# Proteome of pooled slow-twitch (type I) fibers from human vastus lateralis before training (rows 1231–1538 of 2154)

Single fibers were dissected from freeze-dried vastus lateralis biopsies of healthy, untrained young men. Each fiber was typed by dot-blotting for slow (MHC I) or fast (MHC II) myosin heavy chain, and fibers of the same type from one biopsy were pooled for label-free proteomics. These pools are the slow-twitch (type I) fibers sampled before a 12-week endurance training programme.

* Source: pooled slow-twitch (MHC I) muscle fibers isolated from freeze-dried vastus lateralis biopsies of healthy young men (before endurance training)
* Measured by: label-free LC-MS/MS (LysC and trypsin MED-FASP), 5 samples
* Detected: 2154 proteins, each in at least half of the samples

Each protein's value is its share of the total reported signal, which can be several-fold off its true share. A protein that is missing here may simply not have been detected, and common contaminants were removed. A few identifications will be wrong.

gene name	abundance (ppm)	detected in
GHITM	14	5/5
CRK	14	5/5
FBLN5	14	5/5
PPP3R1	14	5/5
PRKG1	14	5/5
RPS6	14	5/5
APEX1	14	5/5
RNF123	14	5/5
PPP1R1A	14	5/5
SDHC	14	5/5
CTSC	13	5/5
GFM1	13	5/5
GSTT1	13	5/5
GET3	13	5/5
GNA11	13	5/5
NAGK	13	5/5
RPL9	13	5/5
SETD7	13	5/5
EIF2S2	13	5/5
PLPBP	13	5/5
VPS35	13	5/5
TOLLIP	13	5/5
NPEPL1	13	5/5
CAP1	13	5/5
DDRGK1	13	5/5
SGCD	13	5/5
ROCK1	13	3/5
AIMP1	13	5/5
RSU1	13	5/5
APOE	13	5/5
ORM2	13	5/5
PMPCA	13	5/5
SARS2	13	5/5
PTGES3	13	5/5
SERPINF1	13	5/5
FUS	13	5/5
GLRX3	13	5/5
PARP1	13	5/5
GNAS	13	5/5
AKAP12	13	5/5
DEPTOR	13	5/5
HDHD2	13	5/5
MCCC1	13	5/5
CARNS1	13	5/5
OPTN	12	5/5
RMDN1	12	5/5
RPL35A	12	4/5
RPL4	12	5/5
DHRS7	12	5/5
COQ10A	12	5/5
ANK2	12	4/5
LMAN1	12	5/5
SLC25A6	12	5/5
NDUFA12	12	5/5
ITIH2	12	5/5
VBP1	12	5/5
RTCA	12	5/5
HERC4	12	4/5
ECPAS	12	5/5
RPS25	12	5/5
RPL30	12	5/5
RABGGTA	12	5/5
PLG	12	5/5
ENOPH1	12	5/5
USP13	12	5/5
PDF	12	5/5
MRPL38	12	5/5
MTAP	12	5/5
IGFN1	12	3/5
ATPAF2	12	5/5
AGMAT	12	4/5
HINT3	12	4/5
TPP2	12	5/5
TMED10	12	4/5
PSMD8	12	5/5
CLIC5	11	5/5
RIDA	11	5/5
RTRAF	11	5/5
HSPA12B	11	3/5
SGCG	11	5/5
SLC16A1	11	5/5
ADD1	11	5/5
TOMM20	11	4/5
DDX17	11	5/5
ECM1	11	5/5
ASB2	11	5/5
PPM1A	11	5/5
CCDC124	11	5/5
ARPC4	11	5/5
ARCN1	11	5/5
CUL4A	11	5/5
ENSA	11	5/5
ATAD1	11	5/5
RPS23	11	5/5
BID	11	5/5
MAPRE1	11	5/5
LMO7	11	4/5
GSTZ1	11	5/5
TUBB2A/TUBB2B	11	5/5
DENR	11	5/5
TXN2	11	5/5
RPL11	11	5/5
AIMP2	11	5/5
PRKAB2	11	5/5
UBE2M	11	5/5
RPS2	11	5/5
SOD3	11	5/5
SCP2	11	5/5
RPL24	11	5/5
LAMP2	11	5/5
SCCPDH	11	5/5
THAP4	11	5/5
IGLV3-21	11	5/5
SESN1	11	5/5
PPM1B	11	5/5
TXNRD2	11	5/5
GSPT1	11	5/5
HSPBP1	10	5/5
TOMM70	10	4/5
ANK3	10	5/5
PMPCB	10	5/5
EIF3C/EIF3CL	10	5/5
GSS	10	5/5
PPM1F	10	5/5
TOM1L2	10	5/5
TLN2	10	5/5
GALM	10	5/5
FSCN1	10	5/5
ABHD10	10	5/5
BCAM	10	5/5
GMPR	10	5/5
UBQLN2	10	5/5
PGPEP1	10	5/5
NAE1	10	5/5
TMEM205	10	4/5
APOC1	10	5/5
S100A14	9.9	5/5
GPHN	9.8	5/5
TSNAX	9.8	5/5
TIMM44	9.8	5/5
SNRNP200	9.8	3/5
MRPL45	9.8	5/5
EIF3D	9.8	5/5
PFDN6	9.7	5/5
ACSS1	9.7	5/5
IGKV1D-33	9.7	4/5
CACNG1	9.7	5/5
TACC2	9.6	5/5
MTARC2	9.6	5/5
FN3K	9.6	5/5
RPL7A	9.5	5/5
PSMD10	9.5	5/5
ACAA1	9.5	5/5
SH3GLB1	9.5	5/5
TARDBP	9.5	5/5
CAPZA1	9.5	5/5
MYLK	9.4	5/5
TXNDC17	9.4	5/5
FASN	9.4	4/5
DHX9	9.4	5/5
DUSP29	9.4	5/5
PCYT2	9.3	5/5
HMGB2	9.3	5/5
LYPLA2	9.3	5/5
PSMD7	9.3	5/5
USP15	9.3	5/5
ELAVL1	9.3	5/5
CSDE1	9.3	5/5
RPL12	9.3	5/5
TSG101	9.3	5/5
IGKV4-1	9.2	4/5
RUVBL2	9.1	5/5
CLIC1	9.1	5/5
EIF3H	9.1	5/5
HARS1	9.1	5/5
RAB1A	9.1	5/5
UBL5	9	5/5
COA6	9	5/5
TMED1	9	5/5
PLS3	9	5/5
CFB	9	5/5
NFS1	8.9	5/5
MRPL4	8.9	5/5
NOS1	8.9	5/5
SELENOW	8.8	5/5
RPL10A	8.8	5/5
MPC1	8.8	4/5
SIRT2	8.8	5/5
ABLIM1	8.8	5/5
CUL3	8.8	5/5
NIF3L1	8.7	5/5
G6PD	8.7	5/5
MRPL44	8.7	5/5
TMEM70	8.7	5/5
BTF3	8.7	5/5
TRMT112	8.7	3/5
RPL10	8.7	5/5
UGGT1	8.7	5/5
RPS24	8.7	5/5
TYMP	8.7	3/5
LCMT1	8.6	5/5
ADRM1	8.6	5/5
MRPS22	8.6	5/5
SMTN	8.6	5/5
CUL2	8.6	5/5
TOMM22	8.6	5/5
PTGR1	8.6	5/5
CFH	8.6	5/5
BCS1L	8.6	5/5
SUB1	8.6	5/5
GNAI2	8.5	5/5
PELO	8.5	5/5
RPL22	8.5	4/5
ABCF1	8.5	5/5
COA3	8.4	5/5
RPL14	8.4	5/5
DBT	8.4	5/5
RPL13	8.4	5/5
VTA1	8.4	5/5
PNPT1	8.4	5/5
MAPK14	8.4	5/5
HNRNPH2	8.3	5/5
TMX4	8.3	5/5
MRPL12	8.3	5/5
RTN4IP1	8.3	5/5
MCAM	8.2	5/5
MYO18B	8.2	5/5
ECHDC2	8.2	5/5
EMC1	8.2	5/5
FNTA	8.2	5/5
PAICS	8.2	5/5
POLDIP2	8.2	5/5
ASPA	8.1	5/5
PTGR3	8.1	5/5
UBE3A	8.1	5/5
D2HGDH	8.1	5/5
MFF	8.1	5/5
LEMD2	8.1	5/5
RRAS2	8	5/5
COPE	8	5/5
THOP1	8	5/5
SERPINF2	8	5/5
IGHG4	7.9	5/5
PTER	7.9	5/5
DNAJA4	7.9	5/5
HDDC2	7.9	5/5
VWA8	7.9	5/5
ECHDC3	7.9	5/5
HMGCL	7.8	4/5
NHLRC2	7.8	5/5
MAT2A	7.8	5/5
TARS3	7.8	5/5
KLHL31	7.7	5/5
ERP44	7.7	5/5
UBE2I	7.7	5/5
FAM136A	7.7	5/5
UFD1	7.7	5/5
IPO7	7.7	5/5
TNXB	7.7	4/5
TIPRL	7.7	5/5
DUSP28	7.6	5/5
TIMM21	7.6	5/5
TATDN1	7.6	5/5
VWF	7.6	5/5
REEP5	7.6	4/5
TRIP12	7.6	3/5
PPP5C	7.6	5/5
TSFM	7.6	5/5
S100A16	7.6	5/5
ERI3	7.5	5/5
APOH	7.5	5/5
MMUT	7.5	5/5
VPS25	7.5	4/5
RAB21	7.5	5/5
MAPRE3	7.5	5/5
METAP2	7.4	5/5
GRPEL1	7.4	5/5
TARS1	7.4	5/5
NAXD	7.4	5/5
ALDH16A1	7.4	3/5
SUN1	7.4	5/5
TKT	7.4	5/5
CSNK2B	7.3	4/5
ERAP1	7.3	4/5
TPR	7.3	5/5
MRPL1	7.3	4/5
MRPS34	7.2	5/5
CTPS1	7.2	5/5
LYPLAL1	7.2	5/5
MAOA	7.2	4/5
NUDC	7.2	5/5
F2	7.1	5/5
CRIP2	7.1	5/5
EIF1AX/EIF1AY	7.1	5/5
UBA3	7.1	5/5
RPS9	7.1	5/5
ARMCX3	7	5/5
EIF3G	7	5/5
ZYX	7	5/5
PFDN2	7	4/5
KCMF1	7	5/5
SEC13	7	5/5
ILF3	7	4/5
TPPP3	7	5/5
IGHG3	7	4/5
RPL28	6.9	4/5
CBR4	6.9	5/5
HNRNPAB	6.9	5/5